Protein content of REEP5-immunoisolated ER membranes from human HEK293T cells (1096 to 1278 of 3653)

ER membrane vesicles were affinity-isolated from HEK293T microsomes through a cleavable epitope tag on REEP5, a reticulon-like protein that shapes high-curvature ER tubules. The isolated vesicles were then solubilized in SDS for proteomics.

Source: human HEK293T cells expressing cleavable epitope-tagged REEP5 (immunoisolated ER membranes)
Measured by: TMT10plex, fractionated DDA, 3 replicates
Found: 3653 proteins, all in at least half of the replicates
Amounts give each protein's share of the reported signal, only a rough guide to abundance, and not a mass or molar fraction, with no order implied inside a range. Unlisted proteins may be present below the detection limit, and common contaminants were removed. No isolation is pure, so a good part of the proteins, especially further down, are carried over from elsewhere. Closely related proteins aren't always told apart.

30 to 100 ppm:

| Gene name | Accession | Protein | Usual location |
| --- | --- | --- | --- |
| ABCF1 | Q8NE71 | ATP-binding cassette sub-family F member 1 | cytoplasm and nucleus |
| ACTR1B | P42025 | Beta-centractin | cytoplasm and cytoskeleton |
| ADAM15 | Q13444 | Disintegrin and metalloproteinase domain-containing protein 15 | endomembrane system and cell junction |
| ADCY9 | O60503 | Adenylate cyclase type 9 | cell membrane |
| AFG2A | Q8NB90 | ATPase family gene 2 protein homolog A | cytoplasm and mitochondrion |
| AGO1 | Q9UL18 | Protein argonaute-1 | cytoplasm and p-body |
| AGO2 | Q9UKV8 | Protein argonaute-2 | cytoplasm and p-body |
| AK1 | P00568 | Adenylate kinase isoenzyme 1 | cytoplasm |
| AK4 | P27144 | Adenylate kinase 4, mitochondrial | mitochondrion |
| ALCAM | Q13740 | CD166 antigen | cell membrane and cell projection |
| ALG8 | Q9BVK2 | Dolichyl pyrophosphate Glc1Man9GlcNAc2 alpha-1,3-glucosyltransferase | endoplasmic reticulum |
| ANAPC7 | Q9UJX3 | Anaphase-promoting complex subunit 7 | cytoplasm and cytoskeleton |
| AP3M1 | Q9Y2T2 | AP-3 complex subunit mu-1 | Golgi and cytoplasmic vesicle membrane |
| ARFGAP1 | Q8N6T3 | ADP-ribosylation factor GTPase-activating protein 1 | cytoplasm and Golgi |
| ARG1 | P05089 | Arginase-1 | cytoplasm and cytoplasmic granule |
| ATP11C | Q8NB49 | Phospholipid-transporting ATPase IG | cell membrane and endoplasmic reticulum |
| ATP6V1D | Q9Y5K8 | V-type proton ATPase subunit D | membrane and cytoplasmic vesicle |
| ATXN10 | Q9UBB4 | Ataxin-10 | cytoplasm and perinuclear region |
| B3GALT6 | Q96L58 | Beta-1,3-galactosyltransferase 6 | Golgi |
| BCAT2 | O15382 | Branched-chain-amino-acid aminotransferase, mitochondrial | mitochondrion |
| BICD2 | Q8TD16 | Protein bicaudal D homolog 2 | Golgi and cytoplasm |
| BIRC6 | Q9NR09 | Dual E2 ubiquitin-conjugating enzyme/E3 ubiquitin-protein ligase BIRC6 | Golgi and endosome |
| C1GALT1 | Q9NS00 | Glycoprotein-N-acetylgalactosamine 3-beta-galactosyltransferase 1 | membrane |
| CARS1 | P49589 | Cysteine--tRNA ligase, cytoplasmic | cytoplasm |
| CCNB2 | O95067 | G2/mitotic-specific cyclin-B2 |  |
| CELSR1 | Q9NYQ6 | Cadherin EGF LAG seven-pass G-type receptor 1 | cell membrane |
| CEP295 | Q9C0D2 | Centrosomal protein of 295 kDa | cytoplasm and cytoskeleton |
| CEP55 | Q53EZ4 | Centrosomal protein of 55 kDa | cytoplasm and cytoskeleton |
| CEP97 | Q8IW35 | Centrosomal protein of 97 kDa | cytoplasm and cytoskeleton |
| CHPF2 | Q9P2E5 | Chondroitin sulfate glucuronyltransferase | Golgi |
| CHRNA5 | P30532 | Neuronal acetylcholine receptor subunit alpha-5 | synaptic cell membrane and cell membrane |
| COL18A1 | P39060 | Collagen alpha-1(XVIII) chain | secreted and extracellular space |
| COLGALT2 | Q8IYK4 | Procollagen galactosyltransferase 2 | endoplasmic reticulum |
| COX4I1 | P13073 | Cytochrome c oxidase subunit 4 isoform 1, mitochondrial | mitochondrion |
| CPSF3 | Q9UKF6 | Cleavage and polyadenylation specificity factor subunit 3 | nucleus |
| CPVL | Q9H3G5 | Probable serine carboxypeptidase CPVL |  |
| CST3 | P01034 | Cystatin-C | secreted |
| DDX10 | Q13206 | Probable ATP-dependent RNA helicase DDX10 | cytoplasm and nucleus |
| DDX42 | Q86XP3 | ATP-dependent RNA helicase DDX42 | cytoplasm and nucleus |
| DERL2 | Q9GZP9 | Derlin-2 | endoplasmic reticulum |
| DHX36 | Q9H2U1 | ATP-dependent DNA/RNA helicase DHX36 | nucleus and cytoplasm |
| DNAJC18 | Q9H819 | DnaJ homolog subfamily C member 18 | endoplasmic reticulum |
| DNAJC5 | Q9H3Z4 | DnaJ homolog subfamily C member 5 | cytoplasm and cytosol |
| DPY19L3 | Q6ZPD9 | Protein C-mannosyl-transferase DPY19L3 | endoplasmic reticulum |
| EEF1E1 | O43324 | Eukaryotic translation elongation factor 1 epsilon-1 | cytoplasm and cytosol |
| EIF2AK3 | Q9NZJ5 | Eukaryotic translation initiation factor 2-alpha kinase 3 | endoplasmic reticulum |
| EIF2B1 | Q14232 | Translation initiation factor eIF2B subunit alpha | cytoplasm and cytosol |
| EMILIN3 | Q9NT22 | EMILIN-3 | secreted and extracellular space |
| ENOPH1 | Q9UHY7 | Enolase-phosphatase E1 | cytoplasm and nucleus |
| EPB41 | P11171 | Protein 4.1 | cytoplasm and cytoskeleton |
| EPS15 | P42566 | Epidermal growth factor receptor substrate 15 | cytoplasm and cell membrane |
| ERBB2 | P04626 | Receptor tyrosine-protein kinase erbB-2 | cell membrane and cell projection |
| EXOC7 | Q9UPT5 | Exocyst complex component 7 | cytoplasm and cytosol |
| EXOSC9 | Q06265 | Exosome complex component RRP45 | cytoplasm and nucleus |
| FABP5 | Q01469 | Fatty acid-binding protein 5 | cytoplasm and nucleus |
| FAM98A | Q8NCA5 | Protein FAM98A |  |
| FLOT2 | Q14254 | Flotillin-2 | cell membrane and membrane |
| FRA10AC1 | Q70Z53 | Protein FRA10AC1 | nucleus |
| FRRS1 | Q6ZNA5 | Ferric-chelate reductase 1 | membrane |
| FUCA2 | Q9BTY2 | Plasma alpha-L-fucosidase | secreted |
| FUNDC2 | Q9BWH2 | FUN14 domain-containing protein 2 | mitochondrion and nucleus |
| GANC | Q8TET4 | Neutral alpha-glucosidase C |  |
| GDI1 | P31150 | Rab GDP dissociation inhibitor alpha | cytoplasm and Golgi |
| GFM1 | Q96RP9 | Elongation factor G, mitochondrial | mitochondrion |
| GFPT2 | O94808 | Glutamine--fructose-6-phosphate aminotransferase [isomerizing] 2 |  |
| GON4L | Q3T8J9 | GON-4-like protein | nucleus |
| GSS | P48637 | Glutathione synthetase |  |
| H2AC11 | P0C0S8 | Histone H2A type 1 | nucleus and chromosome |
| H2BC20P | Q6DN03 | Putative histone H2B type 2-C | nucleus and chromosome |
| H6PD | O95479 | GDH/6PGL endoplasmic bifunctional protein | endoplasmic reticulum |
| HEATR3 | Q7Z4Q2 | HEAT repeat-containing protein 3 |  |
| HIRA | P54198 | Protein HIRA | nucleus and pml body |
| HLA-E | P13747 | HLA class I histocompatibility antigen, alpha chain E | cell membrane and Golgi |
| ICE1 | Q9Y2F5 | Little elongation complex subunit 1 | nucleus and cajal body |
| KDM1A | O60341 | Lysine-specific histone demethylase 1A | nucleus and chromosome |
| KIAA0586 | Q9BVV6 | Protein TALPID3 | cytoplasm and cytoskeleton |
| KIF7 | Q2M1P5 | Kinesin-like protein KIF7 | cell projection and cilium |
| KIFBP | Q96EK5 | KIF-binding protein | cytoplasm and cytoskeleton |
| LAMTOR1 | Q6IAA8 | Ragulator complex protein LAMTOR1 | lysosome and late endosome membrane |
| LANCL2 | Q9NS86 | LanC-like protein 2 | nucleus and cytoplasm |
| LRP12 | Q9Y561 | Low-density lipoprotein receptor-related protein 12 | membrane and coated pit |
| LRP1B | Q9NZR2 | Low-density lipoprotein receptor-related protein 1B | membrane |
| LRRC40 | Q9H9A6 | Leucine-rich repeat-containing protein 40 |  |
| LRRC8E | Q6NSJ5 | Volume-regulated anion channel subunit LRRC8E | cell membrane and endoplasmic reticulum |
| LSR | Q86X29 | Lipolysis-stimulated lipoprotein receptor | cell membrane and cell junction |
| MAN1A1 | P33908 | Mannosyl-oligosaccharide 1,2-alpha-mannosidase IA | Golgi |
| MELTF | P08582 | Melanotransferrin | cell membrane |
| MFSD9 | Q8NBP5 | Major facilitator superfamily domain-containing protein 9 | membrane |
| MICAL3 | Q7RTP6 | [F-actin]-monooxygenase MICAL3 | cytoplasm and cell cortex |
| MKLN1 | Q9UL63 | Muskelin | cytoplasm and cytosol |
| MKRN2 | Q9H000 | E3 ubiquitin-protein ligase makorin-2 | cytoplasm and nucleus |
| MMGT1 | Q8N4V1 | ER membrane protein complex subunit 5 | endoplasmic reticulum and Golgi |
| MMTAG2 | Q9BU76 | Multiple myeloma tumor-associated protein 2 |  |
| MPZL1 | O95297 | Myelin protein zero-like protein 1 | membrane |
| MTRF1L | Q9UGC7 | Peptide chain release factor 1-like, mitochondrial | mitochondrion |
| MYO1D | O94832 | Unconventional myosin-Id | cytoplasm and perikaryon |
| NCBP3 | Q53F19 | Nuclear cap-binding protein subunit 3 | nucleus and cytoplasm |
| NDUFS2 | O75306 | NADH dehydrogenase [ubiquinone] iron-sulfur protein 2, mitochondrial | mitochondrion |
| NEU1 | Q99519 | Sialidase-1 | lysosome and cell membrane |
| NHLRC2 | Q8NBF2 | NHL repeat-containing protein 2 | cytoplasm and cytosol |
| NOC4L | Q9BVI4 | Nucleolar complex protein 4 homolog | nucleus and nucleolus |
| NOL11 | Q9H8H0 | Nucleolar protein 11 | nucleus and nucleolus |
| NUP188 | Q5SRE5 | Nucleoporin NUP188 | nucleus and nuclear pore complex |
| NUP62 | P37198 | Nuclear pore glycoprotein p62 | nucleus and nuclear pore complex |
| NXF1 | Q9UBU9 | Nuclear RNA export factor 1 | nucleus and nucleoplasm |
| OSBPL1A | Q9BXW6 | Oxysterol-binding protein-related protein 1 | late endosome |
| PALLD | Q8WX93 | Palladin | cytoplasm and cytoskeleton |
| PALS2 | Q9NZW5 | Protein PALS2 | membrane |
| PAPSS2 | O95340 | Bifunctional 3'-phosphoadenosine 5'-phosphosulfate synthase 2 |  |
| PCSK5 | Q92824 | Proprotein convertase subtilisin/kexin type 5 | secreted and endomembrane system |
| PECR | Q9BY49 | Peroxisomal trans-2-enoyl-CoA reductase | peroxisome |
| PEX16 | Q9Y5Y5 | Peroxisomal membrane protein PEX16 | peroxisome |
| PFKL | P17858 | ATP-dependent 6-phosphofructokinase, liver type | cytoplasm |
| PFKP | Q01813 | ATP-dependent 6-phosphofructokinase, platelet type | cytoplasm |
| PGAP1 | Q75T13 | GPI inositol-deacylase | endoplasmic reticulum |
| PHF3 | Q92576 | PHD finger protein 3 |  |
| PHYH | O14832 | Phytanoyl-CoA dioxygenase, peroxisomal | peroxisome |
| PIEZO1 | Q92508 | Piezo-type mechanosensitive ion channel component 1 | endoplasmic reticulum and cell membrane |
| PIGC | Q92535 | Phosphatidylinositol N-acetylglucosaminyltransferase subunit C | endoplasmic reticulum |
| PIP4K2C | Q8TBX8 | Phosphatidylinositol 5-phosphate 4-kinase type-2 gamma | endoplasmic reticulum and cytoplasm |
| PLD3 | Q8IV08 | 5'-3' exonuclease PLD3 | endoplasmic reticulum and lysosome |
| PLIN3 | O60664 | Perilipin-3 | lipid droplet and endosome membrane |
| PNP | P00491 | Purine nucleoside phosphorylase | cytoplasm |
| PON2 | Q15165 | Serum paraoxonase/arylesterase 2 | membrane |
| PPIF | P30405 | Peptidyl-prolyl cis-trans isomerase F, mitochondrial | mitochondrion |
| PPP1CB | P62140 | Serine/threonine-protein phosphatase PP1-beta catalytic subunit | cytoplasm and nucleus |
| PPP1R7 | Q15435 | Protein phosphatase 1 regulatory subunit 7 | nucleus |
| PPT1 | P50897 | Palmitoyl-protein thioesterase 1 | lysosome and secreted |
| PPWD1 | Q96BP3 | Peptidylprolyl isomerase domain and WD repeat-containing protein 1 | nucleus |
| PSMB2 | P49721 | Proteasome subunit beta type-2 | cytoplasm and nucleus |
| PTDSS1 | P48651 | Phosphatidylserine synthase 1 | endoplasmic reticulum |
| PTRH2 | Q9Y3E5 | Peptidyl-tRNA hydrolase 2, mitochondrial | mitochondrion |
| PUS7 | Q96PZ0 | Pseudouridylate synthase 7 homolog | nucleus |
| PXDN | Q92626 | Peroxidasin homolog | secreted and extracellular space |
| RAB29 | O14966 | Ras-related protein Rab-7L1 | cell membrane and cytoplasm |
| RAB3GAP1 | Q15042 | Rab3 GTPase-activating protein catalytic subunit | cytoplasm and endoplasmic reticulum |
| RAB6D | Q53S08 | Ras-related protein Rab-6D |  |
| RALB | P11234 | Ras-related protein Ral-B | cell membrane and midbody |
| RBM10 | P98175 | RNA-binding protein 10 | nucleus |
| RBM12B | Q8IXT5 | RNA-binding protein 12B |  |
| RBM17 | Q96I25 | Splicing factor 45 | nucleus |
| RRAS2 | P62070 | Ras-related protein R-Ras2 | cell membrane and Golgi |
| SARNP | P82979 | SAP domain-containing ribonucleoprotein | nucleus |
| SCD5 | Q86SK9 | Stearoyl-CoA desaturase 5 | endoplasmic reticulum |
| SDF2 | Q99470 | Stromal cell-derived factor 2 | secreted |
| SEC31A | O94979 | Protein transport protein Sec31A | cytoplasm and cytoplasmic vesicle |
| SERPINB6 | P35237 | Serpin B6 | cytoplasm |
| SGTA | O43765 | Small glutamine-rich tetratricopeptide repeat-containing protein alpha | cytoplasm and nucleus |
| SLC12A4 | Q9UP95 | Solute carrier family 12 member 4 | cell membrane |
| SLC12A7 | Q9Y666 | Solute carrier family 12 member 7 | cell membrane |
| SLC25A12 | O75746 | Electrogenic aspartate/glutamate antiporter SLC25A12, mitochondrial | mitochondrion |
| SMARCE1 | Q969G3 | SWI/SNF-related matrix-associated actin-dependent regulator of chromatin subfamily E member 1 | nucleus |
| SPCS1 | Q9Y6A9 | Signal peptidase complex subunit 1 | endoplasmic reticulum |
| SREBF1 | P36956 | Sterol regulatory element-binding protein 1 | endoplasmic reticulum and Golgi |
| ST7 | Q9NRC1 | Suppressor of tumorigenicity 7 protein | membrane |
| STUB1 | Q9UNE7 | E3 ubiquitin-protein ligase CHIP | cytoplasm and nucleus |
| SUCLG1 | P53597 | Succinate--CoA ligase [ADP/GDP-forming] subunit alpha, mitochondrial | mitochondrion |
| SULF2 | Q8IWU5 | Extracellular sulfatase Sulf-2 | endoplasmic reticulum and Golgi |
| SURF4 | O15260 | Surfeit locus protein 4 | endoplasmic reticulum and Golgi |
| SYNE1 | Q8NF91 | Nesprin-1 | nucleus and cytoplasm |
| SYNJ2BP | P57105 | Synaptojanin-2-binding protein | mitochondrion |
| SYPL1 | Q16563 | Synaptophysin-like protein 1 | cytoplasmic vesicle membrane and melanosome |
| TAPT1 | Q6NXT6 | Transmembrane anterior posterior transformation protein 1 homolog | cytoplasm and cytoskeleton |
| TCERG1 | O14776 | Transcription elongation regulator 1 | nucleus |
| TFIP11 | Q9UBB9 | Tuftelin-interacting protein 11 | cytoplasm and nucleus |
| TMCC2 | O75069 | Transmembrane and coiled-coil domains protein 2 | endoplasmic reticulum |
| TMED1 | Q13445 | Transmembrane emp24 domain-containing protein 1 | cell membrane and endoplasmic reticulum |
| TMOD3 | Q9NYL9 | Tropomodulin-3 | cytoplasm and cytoskeleton |
| TOMM70 | O94826 | Mitochondrial import receptor subunit TOM70 | mitochondrion |
| TPD52L2 | O43399 | Tumor protein D54 |  |
| TRMT1L | Q7Z2T5 | tRNA (guanine(27)-N(2))-dimethyltransferase | nucleus and nucleolus |
| TRO | Q12816 | Trophinin |  |
| TTC1 | Q99614 | Tetratricopeptide repeat protein 1 |  |
| TUBG1 | P23258 | Tubulin gamma-1 chain | cytoplasm and cytoskeleton |
| UAP1 | Q16222 | UDP-N-acetylhexosamine pyrophosphorylase | cytoplasm and cytosol |
| UBE3C | Q15386 | Ubiquitin-protein ligase E3C |  |
| UGT8 | Q16880 | 2-hydroxyacylsphingosine 1-beta-galactosyltransferase | membrane and endoplasmic reticulum |
| UTP15 | Q8TED0 | U3 small nucleolar RNA-associated protein 15 homolog | nucleus and nucleolus |
| VAMP2 | P63027 | Vesicle-associated membrane protein 2 | cytoplasmic vesicle and secretory vesicle |
| VAMP3 | Q15836 | Vesicle-associated membrane protein 3 | early endosome membrane and recycling endosome membrane |
| YIPF6 | Q96EC8 | Protein YIPF6 | Golgi |
| ZNF281 | Q9Y2X9 | Zinc finger protein 281 | nucleus |
| ZNF800 | Q2TB10 | Zinc finger protein 800 | nucleus |